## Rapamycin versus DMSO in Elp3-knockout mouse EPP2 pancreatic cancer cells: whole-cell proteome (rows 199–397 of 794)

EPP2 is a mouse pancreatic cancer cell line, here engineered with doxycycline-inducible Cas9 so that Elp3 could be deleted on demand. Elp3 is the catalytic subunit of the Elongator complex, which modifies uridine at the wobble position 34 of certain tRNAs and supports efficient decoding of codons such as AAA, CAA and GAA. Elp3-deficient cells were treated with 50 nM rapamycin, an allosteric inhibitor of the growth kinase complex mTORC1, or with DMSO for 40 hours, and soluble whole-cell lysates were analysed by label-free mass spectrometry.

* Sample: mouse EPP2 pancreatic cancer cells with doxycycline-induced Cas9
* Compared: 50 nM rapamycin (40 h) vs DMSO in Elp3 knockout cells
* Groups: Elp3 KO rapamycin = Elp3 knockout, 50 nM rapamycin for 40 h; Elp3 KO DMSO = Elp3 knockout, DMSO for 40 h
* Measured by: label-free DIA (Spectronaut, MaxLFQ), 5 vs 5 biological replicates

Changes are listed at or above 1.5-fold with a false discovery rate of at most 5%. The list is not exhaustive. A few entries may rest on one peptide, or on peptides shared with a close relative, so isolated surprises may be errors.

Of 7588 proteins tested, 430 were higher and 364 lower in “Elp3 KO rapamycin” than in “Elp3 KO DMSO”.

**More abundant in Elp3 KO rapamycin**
{"Symbol": "Mlycd", "Accession": "Q99J39", "Description": "Malonyl-CoA decarboxylase, mitochondrial", "Factor": "2×", "Same direction in": "3/3"}
{"Symbol": "Pea15", "Accession": "Q62048", "Description": "Astrocytic phosphoprotein PEA-15", "Factor": "2×", "Same direction in": "5/5"}
{"Symbol": "Tmem230", "Accession": "Q8CIB6", "Description": "Transmembrane protein 230", "Factor": "2×", "Same direction in": "5/5"}
{"Symbol": "Inpp5k", "Accession": "Q8C5L6", "Description": "Inositol polyphosphate 5-phosphatase K", "Factor": "2×", "Same direction in": "5/5"}
{"Symbol": "Rps6ka5", "Accession": "Q8C050", "Description": "Ribosomal protein S6 kinase alpha-5", "Factor": "2×", "Same direction in": "5/5"}
{"Symbol": "Psap", "Accession": "Q61207", "Description": "Prosaposin", "Factor": "2×", "Same direction in": "5/5"}
{"Symbol": "Osbpl6", "Accession": "Q8BXR9", "Description": "Oxysterol-binding protein-related protein 6", "Factor": "2×", "Same direction in": "5/5"}
{"Symbol": "Uggt2", "Accession": "E9Q4X2", "Description": "UDP-glucose glycoprotein glucosyltransferase 2", "Factor": "2×", "Same direction in": "5/5"}
{"Symbol": "Ece1", "Accession": "Q4PZA2", "Description": "Endothelin-converting enzyme 1", "Factor": "2×", "Same direction in": "5/5"}
{"Symbol": "Akap7", "Accession": "Q7TN79", "Description": "A-kinase anchor protein 7 isoform gamma", "Factor": "2×", "Same direction in": "5/5"}
{"Symbol": "Gnpda2", "Accession": "Q9CRC9", "Description": "Glucosamine-6-phosphate deaminase 2", "Factor": "2×", "Same direction in": "5/5"}
{"Symbol": "Galc", "Accession": "P54818", "Description": "Galactocerebrosidase", "Factor": "2×", "Same direction in": "5/5"}
{"Symbol": "Amdhd2", "Accession": "Q8JZV7", "Description": "N-acetylglucosamine-6-phosphate deacetylase", "Factor": "2×", "Same direction in": "5/5"}
{"Symbol": "Parp3", "Accession": "Q3ULW8", "Description": "Protein mono-ADP-ribosyltransferase PARP3", "Factor": "2×", "Same direction in": "5/5"}
{"Symbol": "Ltbp4", "Accession": "Q8K4G1", "Description": "Latent-transforming growth factor beta-binding protein 4", "Factor": "1.9×", "Same direction in": "3/3"}
{"Symbol": "Mttp", "Accession": "O08601", "Description": "Microsomal triglyceride transfer protein large subunit", "Factor": "1.9×", "Same direction in": "5/5"}
{"Symbol": "Mvp", "Accession": "Q9EQK5", "Description": "Major vault protein", "Factor": "1.9×", "Same direction in": "5/5"}
{"Symbol": "Ppp2r5b", "Accession": "Q6PD28", "Description": "Serine/threonine-protein phosphatase 2A 56 kDa regulatory subunit beta isoform", "Factor": "1.9×", "Same direction in": "5/5"}
{"Symbol": "Hint2", "Accession": "Q9D0S9", "Description": "Adenosine 5'-monophosphoramidase HINT2", "Factor": "1.9×", "Same direction in": "5/5"}
{"Symbol": "Tecpr1", "Accession": "Q80VP0", "Description": "Tectonin beta-propeller repeat-containing protein 1", "Factor": "1.9×", "Same direction in": "5/5"}
{"Symbol": "Dbn1", "Accession": "Q9QXS6", "Description": "Drebrin", "Factor": "1.9×", "Same direction in": "5/5"}
{"Symbol": "Dkk2", "Accession": "Q9QYZ8", "Description": "Dickkopf-related protein 2", "Factor": "1.9×", "Same direction in": "4/5"}
{"Symbol": "Arg1", "Accession": "Q61176", "Description": "Arginase-1", "Factor": "1.9×", "Same direction in": "5/5"}
{"Symbol": "Prss23", "Accession": "Q9D6X6", "Description": "Serine protease 23", "Factor": "1.9×", "Same direction in": "5/5"}
{"Symbol": "Ghdc", "Accession": "Q99J23", "Description": "GH3 domain-containing protein", "Factor": "1.9×", "Same direction in": "5/5"}
{"Symbol": "Rem1", "Accession": "O35929", "Description": "GTP-binding protein REM 1", "Factor": "1.9×", "Same direction in": "5/5"}
{"Symbol": "Macrod1", "Accession": "Q922B1", "Description": "ADP-ribose glycohydrolase MACROD1", "Factor": "1.9×", "Same direction in": "5/5"}
{"Symbol": "Npc2", "Accession": "Q9Z0J0", "Description": "NPC intracellular cholesterol transporter 2", "Factor": "1.9×", "Same direction in": "5/5"}
{"Symbol": "Usp11", "Accession": "Q99K46", "Description": "Ubiquitin carboxyl-terminal hydrolase 11", "Factor": "1.9×", "Same direction in": "5/5"}
{"Symbol": "Mpp2", "Accession": "Q9WV34", "Description": "MAGUK p55 subfamily member 2", "Factor": "1.9×", "Same direction in": "4/4"}
{"Symbol": "Scai", "Accession": "Q8C8N2", "Description": "Protein SCAI", "Factor": "1.9×", "Same direction in": "5/5"}
{"Symbol": "Ssh1", "Accession": "Q76I79", "Description": "Protein phosphatase Slingshot homolog 1", "Factor": "1.9×", "Same direction in": "5/5"}
{"Symbol": "Gdi1", "Accession": "P50396", "Description": "Rab GDP dissociation inhibitor alpha", "Factor": "1.9×", "Same direction in": "5/5"}
{"Symbol": "Hsd17b11", "Accession": "Q9EQ06", "Description": "Estradiol 17-beta-dehydrogenase 11", "Factor": "1.9×", "Same direction in": "5/5"}
{"Symbol": "Lad1", "Accession": "P57016", "Description": "Ladinin-1", "Factor": "1.9×", "Same direction in": "5/5"}
{"Symbol": "Grip1", "Accession": "Q925T6", "Description": "Glutamate receptor-interacting protein 1", "Factor": "1.9×", "Same direction in": "5/5"}
{"Symbol": "Arel1", "Accession": "Q8CHG5", "Description": "Apoptosis-resistant E3 ubiquitin protein ligase 1", "Factor": "1.9×", "Same direction in": "5/5"}
{"Symbol": "Myl6", "Accession": "Q60605", "Description": "Myosin light polypeptide 6", "Factor": "1.9×", "Same direction in": "5/5"}
{"Symbol": "Eml2", "Accession": "Q7TNG5", "Description": "Echinoderm microtubule-associated protein-like 2", "Factor": "1.9×", "Same direction in": "5/5"}
{"Symbol": "Numbl", "Accession": "O08919", "Description": "Numb-like protein", "Factor": "1.9×", "Same direction in": "5/5"}
{"Symbol": "Lpcat2", "Accession": "Q8BYI6", "Description": "Lysophosphatidylcholine acyltransferase 2", "Factor": "1.9×", "Same direction in": "5/5"}
{"Symbol": "Acox3", "Accession": "Q9EPL9", "Description": "Peroxisomal acyl-coenzyme A oxidase 3", "Factor": "1.8×", "Same direction in": "3/3"}
{"Symbol": "Itpripl2", "Accession": "Q3UV16", "Description": "Inositol 1,4,5-trisphosphate receptor-interacting protein-like 2", "Factor": "1.8×", "Same direction in": "5/5"}
{"Symbol": "Bphl", "Accession": "Q8R164", "Description": "Serine hydrolase BPHL", "Factor": "1.8×", "Same direction in": "5/5"}
{"Symbol": "Atp11a", "Accession": "P98197", "Description": "Phospholipid-transporting ATPase IH", "Factor": "1.8×", "Same direction in": "4/4"}
{"Symbol": "Naglu", "Accession": "O88325", "Description": "Alpha-N-acetylglucosaminidase", "Factor": "1.8×", "Same direction in": "5/5"}
{"Symbol": "Aldh3a2", "Accession": "P47740", "Description": "Aldehyde dehydrogenase family 3 member A2", "Factor": "1.8×", "Same direction in": "5/5"}
{"Symbol": "Wdr47", "Accession": "Q8CGF6", "Description": "WD repeat-containing protein 47", "Factor": "1.8×", "Same direction in": "5/5"}
{"Symbol": "Pdlim2", "Accession": "Q8R1G6", "Description": "PDZ and LIM domain protein 2", "Factor": "1.8×", "Same direction in": "4/5"}
{"Symbol": "Dtna", "Accession": "Q9D2N4", "Description": "Dystrobrevin alpha", "Factor": "1.8×", "Same direction in": "5/5"}
{"Symbol": "Tom1", "Accession": "O88746", "Description": "Target of Myb1 membrane trafficking protein", "Factor": "1.8×", "Same direction in": "5/5"}
{"Symbol": "Krt19", "Accession": "P19001", "Description": "Keratin, type I cytoskeletal 19", "Factor": "1.8×", "Same direction in": "5/5"}
{"Symbol": "Mical1", "Accession": "Q8VDP3", "Description": "[F-actin]-monooxygenase MICAL1", "Factor": "1.8×", "Same direction in": "5/5"}
{"Symbol": "Pdgfrb", "Accession": "P05622", "Description": "Platelet-derived growth factor receptor beta", "Factor": "1.8×", "Same direction in": "5/5"}
{"Symbol": "Rasa1", "Accession": "E9PYG6", "Description": "RAS p21 protein activator 1", "Factor": "1.8×", "Same direction in": "5/5"}
{"Symbol": "Slc35d1", "Accession": "A2AKQ0", "Description": "Nucleotide sugar transporter SLC35D1", "Factor": "1.8×", "Same direction in": "5/5"}
{"Symbol": "Fhl1", "Accession": "P97447", "Description": "Four and a half LIM domains protein 1", "Factor": "1.8×", "Same direction in": "5/5"}
{"Symbol": "Epha4", "Accession": "Q03137", "Description": "Ephrin type-A receptor 4", "Factor": "1.8×", "Same direction in": "5/5"}
{"Symbol": "Pacs2", "Accession": "Q3V3Q7", "Description": "Phosphofurin acidic cluster sorting protein 2", "Factor": "1.8×", "Same direction in": "5/5"}
{"Symbol": "Parp4", "Accession": "E9PYK3", "Description": "Protein mono-ADP-ribosyltransferase PARP4", "Factor": "1.8×", "Same direction in": "5/5"}
{"Symbol": "Akr1c18", "Accession": "Q8K023", "Description": "Aldo-keto reductase family 1 member C18", "Factor": "1.8×", "Same direction in": "4/5"}
{"Symbol": "Pkn1", "Accession": "P70268", "Description": "Serine/threonine-protein kinase N1", "Factor": "1.8×", "Same direction in": "5/5"}
{"Symbol": "Sox9", "Accession": "Q04887", "Description": "Transcription factor SOX-9", "Factor": "1.8×", "Same direction in": "5/5"}
{"Symbol": "Pgap1", "Accession": "Q3UUQ7", "Description": "GPI inositol-deacylase", "Factor": "1.8×", "Same direction in": "5/5"}
{"Symbol": "Yipf4", "Accession": "Q8C407", "Description": "Protein YIPF4", "Factor": "1.8×", "Same direction in": "5/5"}
{"Symbol": "Naxe", "Accession": "Q8K4Z3", "Description": "NAD(P)H-hydrate epimerase", "Factor": "1.8×", "Same direction in": "5/5"}
{"Symbol": "Nbeal1", "Accession": "E9PYP2", "Description": "Neurobeachin like 1", "Factor": "1.8×", "Same direction in": "5/5"}
{"Symbol": "Lig4", "Accession": "Q8BTF7", "Description": "DNA ligase 4", "Factor": "1.8×", "Same direction in": "5/5"}
{"Symbol": "Csad", "Accession": "Q9DBE0", "Description": "Cysteine sulfinic acid decarboxylase", "Factor": "1.8×", "Same direction in": "5/5"}
{"Symbol": "Zftraf1", "Accession": "P0DW87", "Description": "Zinc finger TRAF-type-containing protein 1", "Factor": "1.8×", "Same direction in": "5/5"}
{"Symbol": "Prxl2a", "Accession": "Q9CYH2", "Description": "Peroxiredoxin-like 2A", "Factor": "1.8×", "Same direction in": "3/3"}
{"Symbol": "Slc14a1", "Accession": "Q8VHL0", "Description": "Urea transporter 1", "Factor": "1.8×", "Same direction in": "5/5"}
{"Symbol": "Sqor", "Accession": "Q9R112", "Description": "Sulfide:quinone oxidoreductase, mitochondrial", "Factor": "1.8×", "Same direction in": "5/5"}
{"Symbol": "Hace1", "Accession": "Q3U0D9", "Description": "E3 ubiquitin-protein ligase HACE1", "Factor": "1.8×", "Same direction in": "5/5"}
{"Symbol": "Ddah2", "Accession": "Q99LD8", "Description": "Putative hydrolase DDAH2", "Factor": "1.8×", "Same direction in": "5/5"}
{"Symbol": "Mthfs", "Accession": "Q9D110", "Description": "5-formyltetrahydrofolate cyclo-ligase", "Factor": "1.8×", "Same direction in": "5/5"}
{"Symbol": "Gramd4", "Accession": "Q8CB44", "Description": "GRAM domain-containing protein 4", "Factor": "1.8×", "Same direction in": "5/5"}
{"Symbol": "Pakap", "Accession": "O54931", "Description": "PALM2-AKAP2 fusion protein", "Factor": "1.8×", "Same direction in": "5/5"}
{"Symbol": "Rab3b", "Accession": "Q9CZT8", "Description": "Ras-related protein Rab-3B", "Factor": "1.8×", "Same direction in": "5/5"}
{"Symbol": "Lamp2", "Accession": "P17047", "Description": "Lysosome-associated membrane glycoprotein 2", "Factor": "1.8×", "Same direction in": "5/5"}
{"Symbol": "Wdr19", "Accession": "Q3UGF1", "Description": "WD repeat-containing protein 19", "Factor": "1.8×", "Same direction in": "5/5"}
{"Symbol": "Eif4a2", "Accession": "P10630", "Description": "Eukaryotic initiation factor 4A-II", "Factor": "1.8×", "Same direction in": "5/5"}
{"Symbol": "Rb1", "Accession": "P13405", "Description": "Retinoblastoma-associated protein", "Factor": "1.8×", "Same direction in": "4/5"}
{"Symbol": "Echdc3", "Accession": "Q9D7J9", "Description": "Enoyl-CoA hydratase domain-containing protein 3, mitochondrial", "Factor": "1.8×", "Same direction in": "5/5"}
{"Symbol": "Alcam", "Accession": "Q61490", "Description": "CD166 antigen", "Factor": "1.8×", "Same direction in": "5/5"}
{"Symbol": "Decr2", "Accession": "Q9WV68", "Description": "Peroxisomal 2,4-dienoyl-CoA reductase [(3E)-enoyl-CoA-producing]", "Factor": "1.8×", "Same direction in": "5/5"}
{"Symbol": "Ap3m2", "Accession": "Q8R2R9", "Description": "AP-3 complex subunit mu-2", "Factor": "1.8×", "Same direction in": "5/5"}
{"Symbol": "Nipsnap2", "Accession": "O55126", "Description": "Protein NipSnap homolog 2", "Factor": "1.8×", "Same direction in": "5/5"}
{"Symbol": "Plekhg2", "Accession": "Q6KAU7", "Description": "Pleckstrin homology domain-containing family G member 2", "Factor": "1.8×", "Same direction in": "5/5"}
{"Symbol": "Gprc5a", "Accession": "Q8BHL4", "Description": "Retinoic acid-induced protein 3", "Factor": "1.7×", "Same direction in": "5/5"}
{"Symbol": "Aldh2", "Accession": "P47738", "Description": "Aldehyde dehydrogenase, mitochondrial", "Factor": "1.7×", "Same direction in": "5/5"}
{"Symbol": "Tor4a", "Accession": "Q8BH02", "Description": "Torsin-4A", "Factor": "1.7×", "Same direction in": "5/5"}
{"Symbol": "Capg", "Accession": "P24452", "Description": "Macrophage-capping protein", "Factor": "1.7×", "Same direction in": "5/5"}
{"Symbol": "Fah", "Accession": "P35505", "Description": "Fumarylacetoacetase", "Factor": "1.7×", "Same direction in": "5/5"}
{"Symbol": "Mtx2", "Accession": "O88441", "Description": "Metaxin-2", "Factor": "1.7×", "Same direction in": "4/4"}
{"Symbol": "Tgm2", "Accession": "P21981", "Description": "Protein-glutamine gamma-glutamyltransferase 2", "Factor": "1.7×", "Same direction in": "5/5"}
{"Symbol": "Ank1", "Accession": "Q02357", "Description": "Ankyrin-1", "Factor": "1.7×", "Same direction in": "5/5"}
{"Symbol": "Tor3a", "Accession": "Q9ER38", "Description": "Torsin-3A", "Factor": "1.7×", "Same direction in": "5/5"}
{"Symbol": "Endod1", "Accession": "Q8C522", "Description": "Endonuclease domain-containing 1 protein", "Factor": "1.7×", "Same direction in": "5/5"}
{"Symbol": "Map3k5", "Accession": "O35099", "Description": "Mitogen-activated protein kinase kinase kinase 5", "Factor": "1.7×", "Same direction in": "5/5"}

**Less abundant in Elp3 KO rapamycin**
{"Gene": "Aar2", "Accession": "Q9D2V5", "Name": "Protein AAR2 homolog", "Factor": "1.9×", "Same direction in": "5/5"}
{"Gene": "Bpgm", "Accession": "P15327", "Name": "Bisphosphoglycerate mutase", "Factor": "1.9×", "Same direction in": "5/5"}
{"Gene": "Nrm", "Accession": "Q8VC65", "Name": "Nurim", "Factor": "1.9×", "Same direction in": "5/5"}
{"Gene": "Snapc2", "Accession": "Q91XA5", "Name": "snRNA-activating protein complex subunit 2", "Factor": "1.8×", "Same direction in": "4/4"}
{"Gene": "Rnps1", "Accession": "Q99M28", "Name": "RNA-binding protein with serine-rich domain 1", "Factor": "1.8×", "Same direction in": "5/5"}
{"Gene": "Chaf1a", "Accession": "Q9QWF0", "Name": "Chromatin assembly factor 1 subunit A", "Factor": "1.8×", "Same direction in": "5/5"}
{"Gene": "Kif22", "Accession": "Q3V300", "Name": "Kinesin-like protein KIF22", "Factor": "1.8×", "Same direction in": "5/5"}
{"Gene": "Ccdc117", "Accession": "Q6PB51", "Name": "Coiled-coil domain-containing protein 117", "Factor": "1.8×", "Same direction in": "5/5"}
{"Gene": "Ppm1g", "Accession": "Q61074", "Name": "Protein phosphatase 1G", "Factor": "1.8×", "Same direction in": "5/5"}
{"Gene": "Vcan", "Accession": "Q62059", "Name": "Versican core protein", "Factor": "1.8×", "Same direction in": "3/3"}
{"Gene": "Scd2", "Accession": "P13011", "Name": "Stearoyl-CoA desaturase 2", "Factor": "1.8×", "Same direction in": "5/5"}
{"Gene": "Kif20b", "Accession": "Q80WE4", "Name": "Kinesin-like protein KIF20B", "Factor": "1.8×", "Same direction in": "5/5"}
{"Gene": "Nop53", "Accession": "Q8BK35", "Name": "Ribosome biogenesis protein NOP53", "Factor": "1.8×", "Same direction in": "5/5"}
{"Gene": "Rad54l", "Accession": "P70270", "Name": "DNA repair and recombination protein RAD54-like", "Factor": "1.8×", "Same direction in": "5/5"}
{"Gene": "Ttk", "Accession": "P35761", "Name": "Dual specificity protein kinase TTK", "Factor": "1.8×", "Same direction in": "5/5"}
{"Gene": "Cenpt", "Accession": "Q3TJM4", "Name": "Centromere protein T", "Factor": "1.8×", "Same direction in": "5/5"}
{"Gene": "Dnmt1", "Accession": "P13864", "Name": "DNA (cytosine-5)-methyltransferase 1", "Factor": "1.8×", "Same direction in": "5/5"}
{"Gene": "Chaf1b", "Accession": "Q9D0N7", "Name": "Chromatin assembly factor 1 subunit B", "Factor": "1.8×", "Same direction in": "5/5"}
{"Gene": "Atad5", "Accession": "Q4QY64", "Name": "ATPase family AAA domain-containing protein 5", "Factor": "1.8×", "Same direction in": "5/5"}
{"Gene": "Wdhd1", "Accession": "P59328", "Name": "WD repeat and HMG-box DNA-binding protein 1", "Factor": "1.8×", "Same direction in": "5/5"}
{"Gene": "Wdr76", "Accession": "A6PWY4", "Name": "WD repeat-containing protein 76", "Factor": "1.8×", "Same direction in": "5/5"}
{"Gene": "Dtl", "Accession": "Q3TLR7", "Name": "Denticleless protein homolog", "Factor": "1.8×", "Same direction in": "5/5"}
{"Gene": "Rps19", "Accession": "Q9CZX8", "Name": "Small ribosomal subunit protein eS19", "Factor": "1.8×", "Same direction in": "5/5"}
{"Gene": "Smim26", "Accession": "Q3V460", "Name": "Gene model 561, (NCBI)", "Factor": "1.8×", "Same direction in": "5/5"}
{"Gene": "Smpdl3b", "Accession": "P58242", "Name": "Acid sphingomyelinase-like phosphodiesterase 3b", "Factor": "1.8×", "Same direction in": "5/5"}
{"Gene": "Pnn", "Accession": "O35691", "Name": "Pinin", "Factor": "1.8×", "Same direction in": "5/5"}
{"Gene": "Ube2i", "Accession": "P63280", "Name": "SUMO-conjugating enzyme UBC9", "Factor": "1.8×", "Same direction in": "5/5"}
{"Gene": "Rrm2", "Accession": "P11157", "Name": "Ribonucleoside-diphosphate reductase subunit M2", "Factor": "1.8×", "Same direction in": "5/5"}
{"Gene": "Cox7a2", "Accession": "P48771", "Name": "Cytochrome c oxidase subunit 7A2, mitochondrial", "Factor": "1.8×", "Same direction in": "5/5"}
{"Gene": "Cdc20", "Accession": "Q9JJ66", "Name": "Cell division cycle protein 20 homolog", "Factor": "1.8×", "Same direction in": "5/5"}
{"Gene": "Znhit3", "Accession": "Q9CQK1", "Name": "Zinc finger HIT domain-containing protein 3", "Factor": "1.8×", "Same direction in": "5/5"}
{"Gene": "Shcbp1", "Accession": "Q9Z179", "Name": "SHC SH2 domain-binding protein 1", "Factor": "1.8×", "Same direction in": "5/5"}
{"Gene": "Sap18", "Accession": "O55128", "Name": "Histone deacetylase complex subunit SAP18", "Factor": "1.8×", "Same direction in": "5/5"}
{"Gene": "Zfp217", "Accession": "Q3U0X6", "Name": "Zinc finger protein 217", "Factor": "1.8×", "Same direction in": "5/5"}
{"Gene": "Ftsj3", "Accession": "Q9DBE9", "Name": "pre-rRNA 2'-O-ribose RNA methyltransferase FTSJ3", "Factor": "1.8×", "Same direction in": "5/5"}
{"Gene": "Lrp8", "Accession": "Q924X6", "Name": "Low-density lipoprotein receptor-related protein 8", "Factor": "1.8×", "Same direction in": "5/5"}
{"Gene": "Spc24", "Accession": "Q9D083", "Name": "Kinetochore protein Spc24", "Factor": "1.8×", "Same direction in": "4/5"}
{"Gene": "Mfap1a/Mfap1b", "Accession": "C0HKD8", "Name": "Microfibrillar-associated protein 1A", "Factor": "1.8×", "Same direction in": "5/5"}
{"Gene": "Rbm38", "Accession": "Q62176", "Name": "RNA-binding protein 38", "Factor": "1.8×", "Same direction in": "5/5"}
{"Gene": "Pin4", "Accession": "Q9CWW6", "Name": "Peptidyl-prolyl cis-trans isomerase NIMA-interacting 4", "Factor": "1.8×", "Same direction in": "5/5"}
{"Gene": "Prr11", "Accession": "Q8BHE0", "Name": "Proline-rich protein 11", "Factor": "1.8×", "Same direction in": "5/5"}
{"Gene": "Phf10", "Accession": "Q9D8M7", "Name": "PHD finger protein 10", "Factor": "1.8×", "Same direction in": "5/5"}
{"Gene": "Kif23", "Accession": "E9Q5G3", "Name": "Kinesin-like protein KIF23", "Factor": "1.8×", "Same direction in": "5/5"}
{"Gene": "Hmces", "Accession": "Q8R1M0", "Name": "Abasic site processing protein HMCES", "Factor": "1.7×", "Same direction in": "5/5"}
{"Gene": "Rps6ka6", "Accession": "Q7TPS0", "Name": "Ribosomal protein S6 kinase alpha-6", "Factor": "1.7×", "Same direction in": "5/5"}
{"Gene": "Gnl2", "Accession": "Q99LH1", "Name": "Nucleolar GTP-binding protein 2", "Factor": "1.7×", "Same direction in": "5/5"}
{"Gene": "Obi1", "Accession": "Q8K2Y0", "Name": "ORC ubiquitin ligase 1", "Factor": "1.7×", "Same direction in": "5/5"}
{"Gene": "Hmmr", "Accession": "Q00547", "Name": "Hyaluronan mediated motility receptor", "Factor": "1.7×", "Same direction in": "5/5"}
{"Gene": "Wdr75", "Accession": "Q3U821", "Name": "WD repeat-containing protein 75", "Factor": "1.7×", "Same direction in": "5/5"}
{"Gene": "Ccnb2", "Accession": "P30276", "Name": "G2/mitotic-specific cyclin-B2", "Factor": "1.7×", "Same direction in": "5/5"}
{"Gene": "Ewsr1", "Accession": "Q61545", "Name": "RNA-binding protein EWS", "Factor": "1.7×", "Same direction in": "5/5"}
{"Gene": "Larp1b", "Accession": "F6U5V1", "Name": "La ribonucleoprotein domain family, member 1B", "Factor": "1.7×", "Same direction in": "5/5"}
{"Gene": "Smtn", "Accession": "Q921U8", "Name": "Smoothelin", "Factor": "1.7×", "Same direction in": "5/5"}
{"Gene": "Wdr46", "Accession": "Q9Z0H1", "Name": "WD repeat-containing protein 46", "Factor": "1.7×", "Same direction in": "5/5"}
{"Gene": "Kif4", "Accession": "P33174", "Name": "Chromosome-associated kinesin KIF4", "Factor": "1.7×", "Same direction in": "5/5"}
{"Gene": "Hmgcs1", "Accession": "Q8JZK9", "Name": "Hydroxymethylglutaryl-CoA synthase, cytoplasmic", "Factor": "1.7×", "Same direction in": "5/5"}
{"Gene": "Aurkb", "Accession": "O70126", "Name": "Aurora kinase B", "Factor": "1.7×", "Same direction in": "5/5"}
{"Gene": "Hat1", "Accession": "Q8BY71", "Name": "Histone acetyltransferase type B catalytic subunit", "Factor": "1.7×", "Same direction in": "5/5"}
{"Gene": "Esf1", "Accession": "Q3V1V3", "Name": "ESF1 homolog", "Factor": "1.7×", "Same direction in": "5/5"}
{"Gene": "Raly", "Accession": "Q64012", "Name": "RNA-binding protein Raly", "Factor": "1.7×", "Same direction in": "5/5"}
{"Gene": "Kif2c", "Accession": "Q922S8", "Name": "Kinesin-like protein KIF2C", "Factor": "1.7×", "Same direction in": "5/5"}
{"Gene": "Ltv1", "Accession": "Q6NSQ7", "Name": "Protein LTV1 homolog", "Factor": "1.7×", "Same direction in": "5/5"}
{"Gene": "Arl15", "Accession": "Q8BGR6", "Name": "ADP-ribosylation factor-like protein 15", "Factor": "1.7×", "Same direction in": "5/5"}
{"Gene": "Cenpe", "Accession": "Q6RT24", "Name": "Centromere-associated protein E", "Factor": "1.7×", "Same direction in": "5/5"}
{"Gene": "Ddx21", "Accession": "Q9JIK5", "Name": "Nucleolar RNA helicase 2", "Factor": "1.7×", "Same direction in": "5/5"}
{"Gene": "Ppic", "Accession": "P30412", "Name": "Peptidyl-prolyl cis-trans isomerase C", "Factor": "1.7×", "Same direction in": "4/5"}
{"Gene": "Klhdc10", "Accession": "Q6PAR0", "Name": "Kelch domain-containing protein 10", "Factor": "1.7×", "Same direction in": "5/5"}
{"Gene": "Coil", "Accession": "Q5SU73", "Name": "Coilin", "Factor": "1.7×", "Same direction in": "5/5"}
{"Gene": "Utp6", "Accession": "Q8VCY6", "Name": "U3 small nucleolar RNA-associated protein 6 homolog", "Factor": "1.7×", "Same direction in": "5/5"}
{"Gene": "Fbxo5", "Accession": "Q7TSG3", "Name": "F-box only protein 5", "Factor": "1.7×", "Same direction in": "5/5"}
{"Gene": "Myc", "Accession": "P01108", "Name": "Myc proto-oncogene protein", "Factor": "1.7×", "Same direction in": "5/5"}
{"Gene": "Knop1", "Accession": "Q9Z2Q2", "Name": "Lysine-rich nucleolar protein 1", "Factor": "1.7×", "Same direction in": "5/5"}
{"Gene": "Pcgf2", "Accession": "P23798", "Name": "Polycomb group RING finger protein 2", "Factor": "1.7×", "Same direction in": "5/5"}
{"Gene": "Wdr74", "Accession": "Q8VCG3", "Name": "WD repeat-containing protein 74", "Factor": "1.7×", "Same direction in": "5/5"}
{"Gene": "Zfp619", "Accession": "G3X9T2", "Name": "Zinc finger protein 619", "Factor": "1.7×", "Same direction in": "5/5"}
{"Gene": "Pole", "Accession": "Q9WVF7", "Name": "DNA polymerase epsilon catalytic subunit A", "Factor": "1.7×", "Same direction in": "5/5"}
{"Gene": "Spdl1", "Accession": "Q923A2", "Name": "Protein Spindly", "Factor": "1.7×", "Same direction in": "5/5"}
{"Gene": "Cgas", "Accession": "Q8C6L5", "Name": "Cyclic GMP-AMP synthase", "Factor": "1.7×", "Same direction in": "4/4"}
{"Gene": "Pinx1", "Accession": "Q9CZX5", "Name": "PIN2/TERF1-interacting telomerase inhibitor 1", "Factor": "1.7×", "Same direction in": "5/5"}
{"Gene": "Arl6ip6", "Accession": "Q8BH07", "Name": "ADP-ribosylation factor-like protein 6-interacting protein 6", "Factor": "1.7×", "Same direction in": "5/5"}
{"Gene": "Polr2l", "Accession": "P62876", "Name": "DNA-directed RNA polymerases I, II, and III subunit RPABC5", "Factor": "1.7×", "Same direction in": "5/5"}
{"Gene": "Cbx5", "Accession": "Q61686", "Name": "Chromobox protein homolog 5", "Factor": "1.7×", "Same direction in": "5/5"}
{"Gene": "Pop1", "Accession": "Q8K205", "Name": "Processing of 1, ribonuclease P/MRP family, (S. cerevisiae)", "Factor": "1.7×", "Same direction in": "5/5"}
{"Gene": "Impdh1", "Accession": "P50096", "Name": "Inosine-5'-monophosphate dehydrogenase 1", "Factor": "1.7×", "Same direction in": "5/5"}
{"Gene": "Rgs10", "Accession": "Q9CQE5", "Name": "Regulator of G-protein signaling 10", "Factor": "1.7×", "Same direction in": "5/5"}
{"Gene": "Noc4l", "Accession": "Q8BHY2", "Name": "Nucleolar complex protein 4 homolog", "Factor": "1.7×", "Same direction in": "5/5"}
{"Gene": "Aurka", "Accession": "P97477", "Name": "Aurora kinase A", "Factor": "1.7×", "Same direction in": "5/5"}
{"Gene": "Mlf2", "Accession": "Q99KX1", "Name": "Myeloid leukemia factor 2", "Factor": "1.7×", "Same direction in": "5/5"}
{"Gene": "Ubn2", "Accession": "Q80WC1", "Name": "Ubinuclein-2", "Factor": "1.7×", "Same direction in": "4/4"}
{"Gene": "Paat", "Accession": "Q9D2Q3", "Name": "ATPase PAAT", "Factor": "1.7×", "Same direction in": "5/5"}
{"Gene": "Rad51ap1", "Accession": "Q8C551", "Name": "RAD51-associated protein 1", "Factor": "1.7×", "Same direction in": "5/5"}
{"Gene": "Rfxap", "Accession": "Q8VCG9", "Name": "Regulatory factor X-associated protein", "Factor": "1.7×", "Same direction in": "4/5"}
{"Gene": "Znf451", "Accession": "Q8C0P7", "Name": "E3 SUMO-protein ligase ZNF451", "Factor": "1.7×", "Same direction in": "5/5"}
{"Gene": "Spout1", "Accession": "Q3UHX9", "Name": "28S rRNA (uridine-N(3))-methyltransferase", "Factor": "1.7×", "Same direction in": "5/5"}
{"Gene": "Scnm1", "Accession": "Q8K136", "Name": "Sodium channel modifier 1", "Factor": "1.7×", "Same direction in": "5/5"}
{"Gene": "Cdca2", "Accession": "Q14B71", "Name": "Cell division cycle-associated protein 2", "Factor": "1.7×", "Same direction in": "5/5"}
{"Gene": "Fancd2", "Accession": "Q80V62", "Name": "Fanconi anemia group D2 protein homolog", "Factor": "1.7×", "Same direction in": "5/5"}
{"Gene": "Ldlr", "Accession": "P35951", "Name": "Low-density lipoprotein receptor", "Factor": "1.7×", "Same direction in": "5/5"}
{"Gene": "Srrm2", "Accession": "Q8BTI8", "Name": "Serine/arginine repetitive matrix protein 2", "Factor": "1.7×", "Same direction in": "5/5"}